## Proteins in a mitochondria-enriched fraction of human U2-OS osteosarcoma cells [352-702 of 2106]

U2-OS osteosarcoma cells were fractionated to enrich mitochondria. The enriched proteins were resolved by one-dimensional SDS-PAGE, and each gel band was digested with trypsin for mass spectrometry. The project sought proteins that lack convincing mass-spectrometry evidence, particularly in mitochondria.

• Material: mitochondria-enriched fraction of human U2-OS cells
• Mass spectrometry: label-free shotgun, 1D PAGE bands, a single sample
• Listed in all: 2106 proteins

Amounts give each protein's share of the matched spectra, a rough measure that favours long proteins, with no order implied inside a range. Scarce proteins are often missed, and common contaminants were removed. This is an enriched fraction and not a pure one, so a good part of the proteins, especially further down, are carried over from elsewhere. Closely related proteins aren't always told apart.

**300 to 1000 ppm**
• ABCB10 [annotated in: mitochondrion]
• ABCE1 [annotated in: cytoplasm and mitochondrion]
• ACAD8 [annotated in: mitochondrion]
• ACADSB [annotated in: mitochondrion]
• ACOX1 [annotated in: peroxisome]
• ACSF2 [annotated in: mitochondrion]
• ACSL1 [annotated in: mitochondrion and peroxisome]
• ADCK5 [annotated in: membrane]
• AGK [annotated in: mitochondrion]
• AK3 [annotated in: mitochondrion]
• AK4 [annotated in: mitochondrion]
• ALCAM [annotated in: cell membrane and cell projection]
• ALDH3A2 [annotated in: microsome membrane and endoplasmic reticulum]
• ALDH4A1 [annotated in: mitochondrion]
• ALDH5A1 [annotated in: mitochondrion]
• ALDH6A1 [annotated in: mitochondrion]
• APMAP [annotated in: membrane]
• ARG2 [annotated in: mitochondrion]
• ARMC10 [annotated in: endoplasmic reticulum and mitochondrion]
• ATP5F1D [annotated in: mitochondrion]
• ATP6AP2 [annotated in: endoplasmic reticulum and lysosome]
• ATP6V1A [annotated in: cytoplasm and cytosol]
• ATP6V1B2 [annotated in: apical cell membrane and melanosome]
• BAX [annotated in: mitochondrion and cytoplasm]
• BCAT2 [annotated in: mitochondrion]
• BCKDHA [annotated in: mitochondrion]
• BCL2L13 [annotated in: mitochondrion and nucleus]
• BCS1L [annotated in: mitochondrion]
• BPNT2 [annotated in: Golgi]
• BSG [annotated in: melanosome and cell membrane]
• C8orf82
• CALD1 [annotated in: cytoplasm and cytoskeleton]
• CAMK2D [annotated in: cell membrane and sarcolemma]
• CAND1 [annotated in: cytoplasm and nucleus]
• CAPZA1 [annotated in: cytoplasm and cytoskeleton]
• CAV1 [annotated in: Golgi and cell membrane]
• CCDC47 [annotated in: endoplasmic reticulum and rough endoplasmic reticulum membrane]
• CCT4 [annotated in: cytoplasm and melanosome]
• CCT6A [annotated in: cytoplasm]
• CCT7 [annotated in: cytoplasm]
• CDK5RAP1 [annotated in: mitochondrion]
• CDKAL1 [annotated in: endoplasmic reticulum]
• CFL1 [annotated in: nucleus and cytoplasm]
• CHCHD2 [annotated in: nucleus and mitochondrion]
• CHCHD6 [annotated in: mitochondrion]
• CKMT1A [annotated in: mitochondrion]
• CLPP [annotated in: mitochondrion]
• CLPTM1 [annotated in: membrane]
• CNOT1 [annotated in: cytoplasm and p-body]
• CNTNAP1 [annotated in: membrane and cell junction]
• COL16A1 [annotated in: secreted and extracellular space]
• COL3A1 [annotated in: secreted and extracellular space]
• COL5A1 [annotated in: secreted and extracellular space]
• COL6A1 [annotated in: secreted and extracellular space]
• COLGALT1 [annotated in: endoplasmic reticulum]
• COMT [annotated in: cytoplasm and cell membrane]
• COQ5 [annotated in: mitochondrion]
• COQ8B [annotated in: mitochondrion and cytoplasm]
• CORO1C [annotated in: cell membrane and cell projection]
• COX4I1 [annotated in: mitochondrion]
• COX5A [annotated in: mitochondrion]
• COX5B [annotated in: mitochondrion]
• CPA4 [annotated in: secreted]
• CPT2 [annotated in: mitochondrion]
• CRTAP [annotated in: secreted and extracellular space]
• CRYZ [annotated in: cytoplasm]
• CTNNA1 [annotated in: cytoplasm and cytoskeleton]
• CTNND1 [annotated in: cell junction and adherens junction]
• CYB5B [annotated in: mitochondrion]
• CYCS [annotated in: mitochondrion]
• CYFIP1 [annotated in: cytoplasm and perinuclear region]
• CYP51A1 [annotated in: endoplasmic reticulum and microsome membrane]
• DARS1 [annotated in: cytoplasm and cytosol]
• DBN1 [annotated in: cytoplasm and cell projection]
• DDX21 [annotated in: nucleus and nucleolus]
• DDX28 [annotated in: nucleus and mitochondrion]
• DDX6 [annotated in: cytoplasm and p-body]
• DECR1 [annotated in: mitochondrion]
• DIABLO [annotated in: mitochondrion and cytoplasm]
• DNAJA3 [annotated in: mitochondrion and cytoplasm]
• DNAJB1 [annotated in: cytoplasm and nucleus]
• DNAJC10 [annotated in: endoplasmic reticulum]
• DNAJC11 [annotated in: mitochondrion]
• DNAJC13 [annotated in: early endosome and early endosome membrane]
• DNAJC9 [annotated in: nucleus and cytoplasm]
• DNM1L [annotated in: cytoplasm and cytosol]
• DNMT1 [annotated in: nucleus]
• DSP [annotated in: cell junction and desmosome]
• ECE1 [annotated in: cell membrane]
• ECI1 [annotated in: mitochondrion]
• EEF2 [annotated in: cytoplasm and nucleus]
• EIF4A1 [annotated in: cytoplasm and perinuclear region]
• EIF4G1 [annotated in: cytoplasm and nucleus]
• EPB41L3 [annotated in: cytoplasm and cytoskeleton]
• EPHX1 [annotated in: microsome membrane and endoplasmic reticulum]
• ERAP1 [annotated in: endoplasmic reticulum]
• ERCC6L [annotated in: chromosome and centromere]
• ERLIN1 [annotated in: endoplasmic reticulum]
• ERP29 [annotated in: endoplasmic reticulum and melanosome]
• ERP44 [annotated in: endoplasmic reticulum]
• ETHE1 [annotated in: cytoplasm and nucleus]
• FADS2 [annotated in: endoplasmic reticulum]
• FAF2 [annotated in: cytoplasm and lipid droplet]
• FANCI [annotated in: nucleus and cytoplasm]
• FASTKD5 [annotated in: mitochondrion]
• FECH [annotated in: mitochondrion]
• FERMT2 [annotated in: cytoplasm and cell cortex]
• FKBP3 [annotated in: nucleus]
• FKBP8 [annotated in: mitochondrion]
• FKBP9 [annotated in: endoplasmic reticulum]
• FLAD1 [annotated in: mitochondrion and cytoplasm]
• FLOT1 [annotated in: cell membrane and endosome]
• FLOT2 [annotated in: cell membrane and membrane]
• FNDC3B [annotated in: membrane]
• FSCN1 [annotated in: cytoplasm and cytosol]
• G3BP1 [annotated in: cytoplasm and cytosol]
• G6PD [annotated in: cytoplasm and cytosol]
• GADD45GIP1 [annotated in: mitochondrion and nucleus]
• GALNT2 [annotated in: Golgi and secreted]
• GALNT7 [annotated in: Golgi]
• GARS1 [annotated in: cytoplasm and cell projection]
• GATB [annotated in: mitochondrion]
• GBA1 [annotated in: lysosome]
• GBF1 [annotated in: Golgi and endoplasmic reticulum]
• GFM2 [annotated in: mitochondrion]
• GGH [annotated in: secreted and extracellular space]
• GNS [annotated in: lysosome]
• GOLIM4 [annotated in: Golgi and endosome membrane]
• GPT2
• GSTZ1 [annotated in: cytoplasm]
• GTPBP10 [annotated in: nucleus and nucleolus]
• GUF1 [annotated in: mitochondrion]
• HACD3 [annotated in: endoplasmic reticulum]
• HADH [annotated in: mitochondrion]
• HARS2 [annotated in: mitochondrion]
• HDHD5
• HEXA [annotated in: lysosome]
• HIBADH [annotated in: mitochondrion]
• HIBCH [annotated in: mitochondrion]
• HLA-B [annotated in: cell membrane and endoplasmic reticulum]
• HM13 [annotated in: endoplasmic reticulum and membrane]
• HMGA1 [annotated in: nucleus and chromosome]
• HNRNPA1 [annotated in: nucleus and cytoplasm]
• HNRNPA2B1 [annotated in: nucleus and nucleoplasm]
• HNRNPD [annotated in: nucleus and cytoplasm]
• HNRNPM [annotated in: nucleus and nucleolus]
• HS2ST1 [annotated in: Golgi]
• HSDL1 [annotated in: mitochondrion]
• HSPA1A/HSPA1B [annotated in: cytoplasm and nucleus]
• HTRA2 [annotated in: mitochondrion and endoplasmic reticulum]
• HUWE1 [annotated in: cytoplasm and nucleus]
• IBA57 [annotated in: mitochondrion]
• IDH3G [annotated in: mitochondrion]
• IKBIP [annotated in: endoplasmic reticulum]
• IPO7 [annotated in: cytoplasm and nucleus]
• ISOC2 [annotated in: cytoplasm and nucleus]
• ITGA2 [annotated in: membrane]
• ITGA3 [annotated in: cell membrane and cell projection]
• IVD [annotated in: mitochondrion]
• KPNA2 [annotated in: cytoplasm and nucleus]
• KPNB1 [annotated in: cytoplasm and nucleus]
• L2HGDH [annotated in: mitochondrion]
• LAMB2 [annotated in: secreted and extracellular space]
• LAMP1 [annotated in: lysosome and endosome membrane]
• LAMP2 [annotated in: lysosome and endosome membrane]
• LARS2 [annotated in: mitochondrion]
• LBR [annotated in: nucleus and endoplasmic reticulum]
• LDHA [annotated in: cytoplasm]
• LMAN1 [annotated in: endoplasmic reticulum and Golgi]
• LSS [annotated in: endoplasmic reticulum]
• MAGED2
• MAN2A1 [annotated in: Golgi]
• MAN2B1 [annotated in: lysosome]
• MANF [annotated in: secreted and endoplasmic reticulum]
• MAOA [annotated in: mitochondrion]
• MAP1A [annotated in: cytoplasm and cytoskeleton]
• MARCHF5 [annotated in: mitochondrion and endoplasmic reticulum]
• MARCKSL1 [annotated in: cytoplasm and cytoskeleton]
• MCAT [annotated in: mitochondrion]
• MCU [annotated in: mitochondrion]
• MESD [annotated in: endoplasmic reticulum]
• MFF [annotated in: mitochondrion and peroxisome]
• MGME1 [annotated in: mitochondrion]
• MIPEP [annotated in: mitochondrion]
• MPRIP [annotated in: cytoplasm and cytoskeleton]
• MPST [annotated in: cytoplasm and mitochondrion]
• MRPL1 [annotated in: mitochondrion]
• MRPL10 [annotated in: mitochondrion]
• MRPL11 [annotated in: mitochondrion]
• MRPL13 [annotated in: mitochondrion]
• MRPL18 [annotated in: mitochondrion]
• MRPL19 [annotated in: mitochondrion]
• MRPL28 [annotated in: mitochondrion]
• MRPL38 [annotated in: mitochondrion]
• MRPL39 [annotated in: mitochondrion]
• MRPL4 [annotated in: mitochondrion]
• MRPL44 [annotated in: mitochondrion]
• MRPL46 [annotated in: mitochondrion]
• MRPL49 [annotated in: mitochondrion]
• MRPS18B [annotated in: mitochondrion]
• MRPS22 [annotated in: mitochondrion]
• MRPS23 [annotated in: mitochondrion]
• MRPS25 [annotated in: mitochondrion]
• MRPS27 [annotated in: cytoplasm and mitochondrion]
• MRPS30 [annotated in: mitochondrion]
• MRPS34 [annotated in: mitochondrion]
• MRPS35 [annotated in: mitochondrion]
• MRPS5 [annotated in: mitochondrion]
• MSH2 [annotated in: nucleus and chromosome]
• MSH6 [annotated in: nucleus and chromosome]
• MTCH1 [annotated in: mitochondrion]
• MTIF2 [annotated in: mitochondrion]
• MTPAP [annotated in: cytoplasm and mitochondrion]
• MTX1 [annotated in: membrane and mitochondrion]
• MYH14
• MYL6
• MYOF [annotated in: cell membrane and nucleus]
• NADK2 [annotated in: mitochondrion]
• NAGA [annotated in: lysosome]
• NAGLU [annotated in: lysosome]
• NAPA [annotated in: cell membrane]
• NARS1 [annotated in: cytoplasm]
• NAXE [annotated in: mitochondrion and secreted]
• NBAS [annotated in: cytoplasm and endoplasmic reticulum]
• NCLN [annotated in: endoplasmic reticulum]
• NDUFA10 [annotated in: mitochondrion]
• NDUFA8 [annotated in: mitochondrion]
• NDUFA9 [annotated in: mitochondrion]
• NDUFS7 [annotated in: mitochondrion]
• NDUFV2 [annotated in: mitochondrion]
• NDUFV3 [annotated in: mitochondrion]
• NFS1 [annotated in: mitochondrion and cytoplasm]
• NSDHL [annotated in: endoplasmic reticulum and lipid droplet]
• NT5DC3
• NTPCR
• P3H3 [annotated in: endoplasmic reticulum]
• P4HA2 [annotated in: endoplasmic reticulum]
• PA2G4 [annotated in: cytoplasm and nucleus]
• PCBP2 [annotated in: nucleus and cytoplasm]
• PCCA [annotated in: mitochondrion]
• PCCB [annotated in: mitochondrion]
• PCYOX1 [annotated in: lysosome]
• PDAP1
• PDCD6IP [annotated in: cytoplasm and cytosol]
• PDE12 [annotated in: mitochondrion]
• PDHX [annotated in: mitochondrion]
• PDP1 [annotated in: mitochondrion]
• PIGS [annotated in: endoplasmic reticulum]
• PLIN3 [annotated in: lipid droplet and endosome membrane]
• PLOD2 [annotated in: rough endoplasmic reticulum membrane]
• POLD1 [annotated in: nucleus]
• POLDIP2 [annotated in: mitochondrion and nucleus]
• PON2 [annotated in: membrane]
• PPA2 [annotated in: mitochondrion]
• PPIA [annotated in: cytoplasm and secreted]
• PPOX [annotated in: mitochondrion]
• PPP1CA [annotated in: cytoplasm and nucleus]
• PPT1 [annotated in: lysosome and secreted]
• PRDX2 [annotated in: cytoplasm]
• PREB [annotated in: endoplasmic reticulum and nucleus]
• PRORP [annotated in: mitochondrion]
• PSAP [annotated in: lysosome and secreted]
• PTCD1 [annotated in: mitochondrion]
• PTPN1 [annotated in: endoplasmic reticulum]
• PYCR2 [annotated in: cytoplasm and mitochondrion]
• QARS1 [annotated in: cytoplasm and cytosol]
• QRSL1 [annotated in: mitochondrion]
• RAB10 [annotated in: cytoplasmic vesicle membrane and Golgi]
• RAB11B [annotated in: recycling endosome membrane and cytoplasmic vesicle]
• RAB12 [annotated in: recycling endosome membrane and lysosome]
• RAB1A [annotated in: Golgi and endoplasmic reticulum]
• RAB2A [annotated in: endoplasmic reticulum and melanosome]
• RAB5C [annotated in: cell membrane and early endosome membrane]
• RARS1 [annotated in: cytoplasm and cytosol]
• RARS2 [annotated in: mitochondrion]
• RCC2 [annotated in: nucleus and nucleolus]
• RCN2 [annotated in: endoplasmic reticulum]
• RECQL [annotated in: nucleus]
• RHOT1 [annotated in: mitochondrion]
• RMDN1 [annotated in: cytoplasm and cytoskeleton]
• RPA1 [annotated in: nucleus and pml body]
• RPL10A [annotated in: cytoplasm]
• RPL12 [annotated in: cytoplasm]
• RPL13 [annotated in: cytoplasm]
• RPL17 [annotated in: cytoplasm]
• RPL18 [annotated in: cytoplasm and cytosol]
• RPL21 [annotated in: cytoplasm and cytosol]
• RPL23A [annotated in: cytoplasm and nucleus]
• RPL7 [annotated in: cytoplasm]
• RPLP2
• RPS3 [annotated in: cytoplasm and nucleus]
• RPS8 [annotated in: cytoplasm and membrane]
• S100A9 [annotated in: secreted and cytoplasm]
• SCARB2 [annotated in: lysosome]
• SCCPDH
• SCFD1 [annotated in: cytoplasm and endoplasmic reticulum]
• SCRIB [annotated in: cell membrane and cell junction]
• SDHB [annotated in: mitochondrion]
• SEC22B [annotated in: endoplasmic reticulum and Golgi]
• SEC23A [annotated in: cytoplasmic vesicle and copii-coated vesicle membrane]
• SEC24C [annotated in: cytoplasmic vesicle and copii-coated vesicle membrane]
• SEC63 [annotated in: endoplasmic reticulum]
• SEPTIN10 [annotated in: cytoplasm and cytoskeleton]
• SFPQ [annotated in: nucleus and cytoplasm]
• SLC12A2 [annotated in: basolateral cell membrane]
• SLC25A1 [annotated in: mitochondrion]
• SLC25A22 [annotated in: mitochondrion]
• SLC25A4 [annotated in: mitochondrion and membrane]
• SLC25A40 [annotated in: mitochondrion]
• SLC25A6 [annotated in: mitochondrion and membrane]
• SLIRP [annotated in: mitochondrion and nucleus]
• SMC3 [annotated in: nucleus and chromosome]
• SNRNP200 [annotated in: nucleus]
• SPATA20 [annotated in: secreted]
• SSRP1 [annotated in: nucleus and nucleolus]
• STT3A [annotated in: endoplasmic reticulum]
• SUCLA2 [annotated in: mitochondrion]
• SUCLG1 [annotated in: mitochondrion]
• SYNJ2BP [annotated in: mitochondrion]
• TACO1 [annotated in: mitochondrion]
• TBL2
• TCIRG1 [annotated in: membrane]
• TCP1 [annotated in: cytoplasm and cytosol]
• TFAM [annotated in: mitochondrion]
• THNSL1
• TIMM23 [annotated in: mitochondrion]
• TM9SF2 [annotated in: endosome membrane and Golgi]
• TM9SF4 [annotated in: membrane and Golgi]
• TMED10 [annotated in: endoplasmic reticulum and Golgi]
• TMEM126A [annotated in: mitochondrion]
• TMEM165 [annotated in: Golgi]
• TMEM33 [annotated in: endoplasmic reticulum and melanosome]
• TMEM43 [annotated in: endoplasmic reticulum and nucleus]
• TNPO1 [annotated in: cytoplasm and nucleus]
• TOMM34 [annotated in: cytoplasm and mitochondrion]
• TPI1 [annotated in: cytoplasm]
• TPP1 [annotated in: lysosome and melanosome]
• TRABD
• TRIP11 [annotated in: Golgi and cytoplasm]
• TST [annotated in: mitochondrion]
• TTF2 [annotated in: cytoplasm and nucleus]
• UBA1 [annotated in: cytoplasm and mitochondrion]
• UFL1 [annotated in: endoplasmic reticulum and cytoplasm]
• UQCRB [annotated in: mitochondrion]
• VAPA [annotated in: endoplasmic reticulum and cell membrane]
• VCL [annotated in: cell membrane and cell junction]
• VPS13C [annotated in: mitochondrion and lipid droplet]
• YBX1 [annotated in: cytoplasm and nucleus]
• YWHAQ [annotated in: cytoplasm]
• YWHAZ [annotated in: cytoplasm and melanosome]
• ZW10 [annotated in: cytoplasm and endoplasmic reticulum]